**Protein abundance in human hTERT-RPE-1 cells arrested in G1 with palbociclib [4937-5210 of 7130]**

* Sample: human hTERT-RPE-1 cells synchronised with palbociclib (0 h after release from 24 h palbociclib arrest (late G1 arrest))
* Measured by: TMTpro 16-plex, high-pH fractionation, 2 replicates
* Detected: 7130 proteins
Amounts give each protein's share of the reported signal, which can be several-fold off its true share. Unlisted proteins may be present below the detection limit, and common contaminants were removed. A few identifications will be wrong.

| Gene name | Name | Amount (ppm) |
| --- | --- | --- |
| CEP41 | Centrosomal protein of 41 kDa | 30 |
| NT5C3B | 7-methylguanosine phosphate-specific 5'-nucleotidase | 30 |
| FGF2 | Fibroblast growth factor 2 | 30 |
| FPGS | Folylpolyglutamate synthase, mitochondrial | 30 |
| CAAP1 | Caspase activity and apoptosis inhibitor 1 | 30 |
| CFAP20 | Cilia- and flagella-associated protein 20 | 30 |
| FIS1 | Mitochondrial fission 1 protein | 30 |
| PEX6 | Peroxisomal ATPase PEX6 | 30 |
| SOS1 | Son of sevenless homolog 1 | 30 |
| ABLIM3 | Actin-binding LIM protein 3 | 30 |
| GNPTG | N-acetylglucosamine-1-phosphotransferase subunit gamma | 30 |
| GALNS | N-acetylgalactosamine-6-sulfatase | 30 |
| ZNF687 | Zinc finger protein 687 | 30 |
| FOXP1 | Forkhead box protein P1 | 30 |
| ARHGAP31 | Rho GTPase-activating protein 31 | 30 |
| CDKN2A | Cyclin-dependent kinase inhibitor 2A | 30 |
| CCNH | Cyclin-H | 30 |
| NUDT16L1 | Tudor-interacting repair regulator protein | 30 |
| GCFC2 | Intron Large complex component GCFC2 | 30 |
| INCENP | Inner centromere protein | 30 |
| WAC | WW domain-containing adapter protein with coiled-coil | 30 |
| RTKN | Rhotekin | 30 |
| SETDB1 | Histone-lysine N-methyltransferase SETDB1 | 30 |
| IBTK | Inhibitor of Bruton tyrosine kinase | 30 |
| FBN2 | Fibrillin-2 | 30 |
| MON1B | Vacuolar fusion protein MON1 homolog B | 30 |
| TMEM41A | Transmembrane protein 41A | 30 |
| MRPL42 | Large ribosomal subunit protein mL42 | 30 |
| DCP2 | m7GpppN-mRNA hydrolase | 30 |
| PLCD3 | 1-phosphatidylinositol 4,5-bisphosphate phosphodiesterase delta-3 | 30 |
| BORCS6 | BLOC-1-related complex subunit 6 | 30 |
| HIRIP3 | HIRA-interacting protein 3 | 30 |
| NDUFAF5 | Arginine-hydroxylase NDUFAF5, mitochondrial | 30 |
| UBE2E1 | Ubiquitin-conjugating enzyme E2 E1 | 30 |
| PKP4 | Plakophilin-4 | 30 |
| SAMD9L | Sterile alpha motif domain-containing protein 9-like | 30 |
| DIPK2A | Divergent protein kinase domain 2A | 30 |
| CIZ1 | Cip1-interacting zinc finger protein | 30 |
| GMPR | GMP reductase 1 | 30 |
| TAPBP | Tapasin | 30 |
| USP28 | Ubiquitin carboxyl-terminal hydrolase 28 | 30 |
| TTYH3 | Protein tweety homolog 3 | 30 |
| PTAR1 | Protein prenyltransferase alpha subunit repeat-containing protein 1 | 30 |
| AK6 | Adenylate kinase isoenzyme 6 | 30 |
| L2HGDH | L-2-hydroxyglutarate dehydrogenase, mitochondrial | 30 |
| NBEAL2 | Neurobeachin-like protein 2 | 30 |
| PDIA5 | Protein disulfide-isomerase A5 | 30 |
| AAGAB | Alpha- and gamma-adaptin-binding protein p34 | 30 |
| PRKCE | Protein kinase C epsilon type | 30 |
| WRAP53 | Telomerase Cajal body protein 1 | 30 |
| SH2D5 | SH2 domain-containing protein 5 | 30 |
| CCDC97 | Coiled-coil domain-containing protein 97 | 30 |
| HACL1 | 2-hydroxyacyl-CoA lyase 1 | 30 |
| PLCB1 | 1-phosphatidylinositol 4,5-bisphosphate phosphodiesterase beta-1 | 30 |
| ADISSP | Adipose-secreted signaling protein | 30 |
| PYURF | Protein preY, mitochondrial | 30 |
| ELP4 | Elongator complex protein 4 | 30 |
| FRG1 | Protein FRG1 | 29 |
| COA5 | Cytochrome c oxidase assembly factor 5 | 29 |
| RRM2B | Ribonucleoside-diphosphate reductase subunit M2 B | 29 |
| RIDA | 2-iminobutanoate/2-iminopropanoate deaminase | 29 |
| FMC1 | Protein FMC1 homolog | 29 |
| DYNC2LI1 | Cytoplasmic dynein 2 light intermediate chain 1 | 29 |
| TSPAN6 | Tetraspanin-6 | 29 |
| CEP135 | Centrosomal protein of 135 kDa | 29 |
| PRR12 | Proline-rich protein 12 | 29 |
| HAUS1 | HAUS augmin-like complex subunit 1 | 29 |
| WDR62 | WD repeat-containing protein 62 | 29 |
| TUBG1 | Tubulin gamma-1 chain | 29 |
| UBE2S | Ubiquitin-conjugating enzyme E2 S | 29 |
| OSBPL10 | Oxysterol-binding protein-related protein 10 | 29 |
| CNPY4 | Protein canopy homolog 4 | 29 |
| TEX2 | Testis-expressed protein 2 | 29 |
| TGFBI | Transforming growth factor-beta-induced protein ig-h3 | 29 |
| HCFC2 | Host cell factor 2 | 29 |
| TTK | Dual specificity protein kinase TTK | 29 |
| LENG8 | Leukocyte receptor cluster member 8 | 29 |
| LGALS3BP | Galectin-3-binding protein | 29 |
| EMB | Embigin | 29 |
| HSCB | Iron-sulfur cluster co-chaperone protein HscB | 29 |
| MPC2 | Mitochondrial pyruvate carrier 2 | 29 |
| PSTPIP2 | Proline-serine-threonine phosphatase-interacting protein 2 | 29 |
| KLHL11 | Kelch-like protein 11 | 29 |
| SH3BP5 | SH3 domain-binding protein 5 | 29 |
| LIMK1 | LIM domain kinase 1 | 29 |
| ARL6IP1 | ADP-ribosylation factor-like protein 6-interacting protein 1 | 29 |
| THEM6 | Protein THEM6 | 29 |
| NBEA | Neurobeachin | 29 |
| DNPH1 | 5-hydroxymethyl-dUMP N-hydrolase | 29 |
| UVRAG | UV radiation resistance-associated gene protein | 29 |
| ARFRP1 | ADP-ribosylation factor-related protein 1 | 29 |
| NDUFC2 | NADH dehydrogenase [ubiquinone] 1 subunit C2 | 29 |
| RING1 | E3 ubiquitin-protein ligase RING1 | 29 |
| PJA2 | E3 ubiquitin-protein ligase Praja-2 | 29 |
| GSTZ1 | Maleylacetoacetate isomerase | 29 |
| COA4 | Cytochrome c oxidase assembly factor 4 homolog, mitochondrial | 29 |
| CYB5A | Cytochrome b5 | 29 |
| CD320 | CD320 antigen | 29 |
| SCARB1 | Scavenger receptor class B member 1 | 29 |
| BDH1 | D-beta-hydroxybutyrate dehydrogenase, mitochondrial | 29 |
| NCBP2 | Nuclear cap-binding protein subunit 2 | 29 |
| ARB2A | Cotranscriptional regulator ARB2A | 29 |
| NOCT | Nocturnin | 29 |
| INTS2 | Integrator complex subunit 2 | 29 |
| PRIMPOL | DNA-directed primase/polymerase protein | 29 |
| CENPC | Centromere protein C | 29 |
| TMEM120A | Transmembrane protein 120A | 29 |
| MEGF9 | Multiple epidermal growth factor-like domains protein 9 | 29 |
| CALHM5 | Calcium homeostasis modulator protein 5 | 29 |
| GBA2 | Non-lysosomal glucosylceramidase | 29 |
| GTPBP6 | Putative GTP-binding protein 6 | 29 |
| RABL3 | Rab-like protein 3 | 29 |
| SCRN3 | Secernin-3 | 29 |
| ABHD4 | (Lyso)-N-acylphosphatidylethanolamine lipase | 29 |
| ELP5 | Elongator complex protein 5 | 29 |
| CCNB1 | G2/mitotic-specific cyclin-B1 | 29 |
| VMP1 | Vacuole membrane protein 1 | 29 |
| QSER1 | Glutamine and serine-rich protein 1 | 29 |
| KTI12 | Protein KTI12 homolog | 29 |
| OTULIN | Ubiquitin thioesterase otulin | 29 |
| UNC119B | Protein unc-119 homolog B | 29 |
| SLC7A1 | High affinity cationic amino acid transporter 1 | 29 |
| NSMCE2 | E3 SUMO-protein ligase NSE2 | 29 |
| ATRIP | ATR-interacting protein | 28 |
| CASP7 | Caspase-7 | 28 |
| MINDY3 | Ubiquitin carboxyl-terminal hydrolase MINDY-3 | 28 |
| TGFB1 | Transforming growth factor beta-1 proprotein | 28 |
| APTX | Aprataxin | 28 |
| TRIT1 | tRNA dimethylallyltransferase | 28 |
| DNAJB5 | DnaJ homolog subfamily B member 5 | 28 |
| CDKN2C | Cyclin-dependent kinase 4 inhibitor C | 28 |
| RPS27 | Small ribosomal subunit protein eS27 | 28 |
| ZNF609 | Zinc finger protein 609 | 28 |
| FLYWCH2 | FLYWCH family member 2 | 28 |
| CDYL | Chromodomain Y-like protein | 28 |
| RNF220 | E3 ubiquitin-protein ligase RNF220 | 28 |
| MBOAT2 | Membrane-bound glycerophospholipid O-acyltransferase 2 | 28 |
| TMED3 | Transmembrane emp24 domain-containing protein 3 | 28 |
| CHEK1 | Serine/threonine-protein kinase Chk1 | 28 |
| PJA1 | E3 ubiquitin-protein ligase Praja-1 | 28 |
| CUEDC2 | CUE domain-containing protein 2 | 28 |
| SRXN1 | Sulfiredoxin-1 | 28 |
| MRPL20 | Large ribosomal subunit protein bL20m | 28 |
| ZCCHC17 | Zinc finger CCHC domain-containing protein 17 | 28 |
| PTRH1 | Peptidyl-tRNA hydrolase | 28 |
| GRK6 | G protein-coupled receptor kinase 6 | 28 |
| TTC7A | Tetratricopeptide repeat protein 7A | 28 |
| TRAPPC2L | Trafficking protein particle complex subunit 2-like protein | 28 |
| AHDC1 | Transcription factor Gibbin | 28 |
| MAEA | E3 ubiquitin-protein transferase MAEA | 28 |
| HSDL1 | Inactive hydroxysteroid dehydrogenase-like protein 1 | 28 |
| FAM193A | Protein FAM193A | 28 |
| PAXX | Protein PAXX | 28 |
| PROCR | Endothelial protein C receptor | 28 |
| DPH6 | Diphthine--ammonia ligase | 28 |
| POP4 | Ribonuclease P protein subunit p29 | 28 |
| MRPL52 | Large ribosomal subunit protein mL52 | 28 |
| ARHGEF6 | Rho guanine nucleotide exchange factor 6 | 28 |
| WDR41 | WD repeat-containing protein 41 | 28 |
| STIM2 | Stromal interaction molecule 2 | 28 |
| MDP1 | Magnesium-dependent phosphatase 1 | 28 |
| COMMD2 | COMM domain-containing protein 2 | 28 |
| CDH6 | Cadherin-6 | 28 |
| PHF2 | Lysine-specific demethylase PHF2 | 28 |
| RELL1 | RELT-like protein 1 | 28 |
| CHKB | Choline/ethanolamine kinase | 28 |
| ZCCHC7 | Zinc finger CCHC domain-containing protein 7 | 28 |
| C7orf25 | UPF0415 protein C7orf25 | 28 |
| POMGNT1 | Protein O-linked-mannose beta-1,2-N-acetylglucosaminyltransferase 1 | 28 |
| RNF13 | E3 ubiquitin-protein ligase RNF13 | 28 |
| MACIR | Macrophage immunometabolism regulator | 28 |
| WWTR1 | WW domain-containing transcription regulator protein 1 | 28 |
| INTS6 | Integrator complex subunit 6 | 28 |
| PHLDA1 | Pleckstrin homology-like domain family A member 1 | 28 |
| ADCY3 | Adenylate cyclase type 3 | 28 |
| HDDC3 | Guanosine-3',5'-bis(diphosphate) 3'-pyrophosphohydrolase MESH1 | 28 |
| TMEM128 | Transmembrane protein 128 | 28 |
| NSUN6 | tRNA (cytosine(72)-C(5))-methyltransferase NSUN6 | 28 |
| BRIP1 | Fanconi anemia group J protein | 28 |
| PLD2 | Phospholipase D2 | 28 |
| PAIP2 | Polyadenylate-binding protein-interacting protein 2 | 28 |
| MRPS33 | Small ribosomal subunit protein mS33 | 28 |
| PANX1 | Pannexin-1 | 28 |
| MRTFB | Myocardin-related transcription factor B | 28 |
| CEP89 | Centrosomal protein of 89 kDa | 28 |
| PTDSS1 | Phosphatidylserine synthase 1 | 28 |
| SUFU | Suppressor of fused homolog | 28 |
| ITGB8 | Integrin beta-8 | 28 |
| KYAT1 | Kynurenine--oxoglutarate transaminase 1 | 28 |
| GATB | Glutamyl-tRNA(Gln) amidotransferase subunit B, mitochondrial | 28 |
| URM1 | Ubiquitin-related modifier 1 | 28 |
| HDAC5 | Histone deacetylase 5 | 28 |
| ZCCHC3 | Zinc finger CCHC domain-containing protein 3 | 28 |
| SLC44A1 | Choline transporter-like protein 1 | 28 |
| GTF2A2 | Transcription initiation factor IIA subunit 2 | 28 |
| TIMM23 | Mitochondrial import inner membrane translocase subunit Tim23 | 28 |
| PTP4A2 | Protein tyrosine phosphatase type IVA 2 | 28 |
| MTFR1L | Mitochondrial fission regulator 1-like | 28 |
| ANKS1A | Ankyrin repeat and SAM domain-containing protein 1A | 28 |
| PXDC1 | PX domain-containing protein 1 | 28 |
| MAGI1 | Membrane-associated guanylate kinase, WW and PDZ domain-containing protein 1 | 28 |
| ACTR5 | Actin-related protein 5 | 28 |
| LAMB3 | Laminin subunit beta-3 | 27 |
| LRCH2 | Leucine-rich repeat and calponin homology domain-containing protein 2 | 27 |
| DERL2 | Derlin-2 | 27 |
| DNASE1L1 | Deoxyribonuclease-1-like 1 | 27 |
| ACSF2 | Medium-chain acyl-CoA ligase ACSF2, mitochondrial | 27 |
| FDX1 | Adrenodoxin, mitochondrial | 27 |
| SMAD3 | Mothers against decapentaplegic homolog 3 | 27 |
| MIEF1 | Mitochondrial ribosome and complex I assembly factor AltMIEF1 | 27 |
| MRPL43 | Large ribosomal subunit protein mL43 | 27 |
| TTC12 | Tetratricopeptide repeat protein 12 | 27 |
| GINS4 | DNA replication complex GINS protein SLD5 | 27 |
| PRR11 | Proline-rich protein 11 | 27 |
| TARBP2 | RISC-loading complex subunit TARBP2 | 27 |
| SUZ12 | Polycomb protein SUZ12 | 27 |
| MRPS17 | Small ribosomal subunit protein uS17m | 27 |
| SV2A | Synaptic vesicle glycoprotein 2A | 27 |
| UQCC1 | Ubiquinol-cytochrome c reductase complex assembly factor 1 | 27 |
| MOXD1 | DBH-like monooxygenase protein 1 | 27 |
| KLF16 | Krueppel-like factor 16 | 27 |
| DUS1L | tRNA-dihydrouridine(16/17) synthase [NAD(P)(+)]-like | 27 |
| SAMD4A | Protein Smaug homolog 1 | 27 |
| PAM | Peptidyl-glycine alpha-amidating monooxygenase | 27 |
| SUSD5 | Sushi domain-containing protein 5 | 27 |
| ATP5MF | ATP synthase F(0) complex subunit f, mitochondrial | 27 |
| PPP1R11 | E3 ubiquitin-protein ligase PPP1R11 | 27 |
| SCO2 | Protein SCO2 homolog, mitochondrial | 27 |
| SCAP | Sterol regulatory element-binding protein cleavage-activating protein | 27 |
| MED7 | Mediator of RNA polymerase II transcription subunit 7 | 27 |
| SPCS1 | Signal peptidase complex subunit 1 | 27 |
| UBL5 | Ubiquitin-like protein 5 | 27 |
| RALBP1 | RalA-binding protein 1 | 27 |
| PHRF1 | PHD and RING finger domain-containing protein 1 | 27 |
| ATRN | Attractin | 27 |
| SNIP1 | Smad nuclear-interacting protein 1 | 27 |
| FCHSD2 | F-BAR and double SH3 domains protein 2 | 27 |
| LRRC42 | Leucine-rich repeat-containing protein 42 | 27 |
| SLC25A29 | Mitochondrial basic amino acids transporter | 27 |
| RAB11FIP2 | Rab11 family-interacting protein 2 | 27 |
| TLE3 | Transducin-like enhancer protein 3 | 27 |
| SGPP1 | Sphingosine-1-phosphate phosphatase 1 | 27 |
| TIMP2 | Metalloproteinase inhibitor 2 | 27 |
| ENSEMBL:ENSBTAP00000018574 | (Bos taurus) 55 kDa protein | 27 |
| PTPRS | Receptor-type tyrosine-protein phosphatase S | 27 |
| TTC38 | Tetratricopeptide repeat protein 38 | 27 |
| C2orf49 | Ashwin | 27 |
| ZBTB7A | Zinc finger and BTB domain-containing protein 7A | 27 |
| ACOT8 | Acyl-coenzyme A thioesterase 8 | 27 |
| NBR1 | Next to BRCA1 gene 1 protein | 27 |
| ACD | Adrenocortical dysplasia protein homolog | 27 |
| PLSCR1 | Phospholipid scramblase 1 | 27 |
| NDUFB8 | NADH dehydrogenase [ubiquinone] 1 beta subcomplex subunit 8, mitochondrial | 27 |
| POLR1F | DNA-directed RNA polymerase I subunit RPA43 | 27 |
| SAP130 | Histone deacetylase complex subunit SAP130 | 27 |
| ANGEL2 | Protein angel homolog 2 | 27 |
| ZFP64 | Zinc finger protein 64 | 27 |
| GAMT | Guanidinoacetate N-methyltransferase | 27 |
| ARHGAP24 | Rho GTPase-activating protein 24 | 27 |
| ZMAT3 | Zinc finger matrin-type protein 3 | 27 |
| PLCD1 | 1-phosphatidylinositol 4,5-bisphosphate phosphodiesterase delta-1 | 27 |
| GPATCH1 | G patch domain-containing protein 1 | 27 |
| GPNMB | Transmembrane glycoprotein NMB | 27 |
| SMAD5 | Mothers against decapentaplegic homolog 5 | 27 |
| CHN1 | N-chimaerin | 27 |
| SLC25A46 | Mitochondrial outer membrane protein SLC25A46 | 27 |
| MTERF4 | Transcription termination factor 4, mitochondrial | 27 |
| COPZ2 | Coatomer subunit zeta-2 | 27 |
| DAXX | Death domain-associated protein 6 | 27 |
| HS2ST1 | Heparan sulfate 2-O-sulfotransferase 1 | 27 |
| ARID4B | AT-rich interactive domain-containing protein 4B | 27 |
| L1RE1 | LINE-1 retrotransposable element ORF1 protein | 27 |
| RAB31 | Ras-related protein Rab-31 | 27 |
| SIGMAR1 | Sigma non-opioid intracellular receptor 1 | 27 |